PF3D7_1458400 (Aminodeoxychorismate lyase) in Plasmodium falciparum [Q8IKP7]

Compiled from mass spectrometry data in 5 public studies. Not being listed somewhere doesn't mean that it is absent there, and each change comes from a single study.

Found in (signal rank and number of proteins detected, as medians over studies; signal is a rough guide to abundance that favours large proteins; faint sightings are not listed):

* asexual blood stage (Plasmodium falciparum with Homo sapiens) | no. 720 of 5900 (1 study)
* stage V gametocytes | no. 600 of 2300 (1 study)
* cultured cells | no. 880 of 3800 (2 studies, 800 to 950)
* cultured cells (Plasmodium falciparum with Homo sapiens) | no. 950 of 2600 (1 study)
* gametocytes | no. 1700 of 4300 (1 study)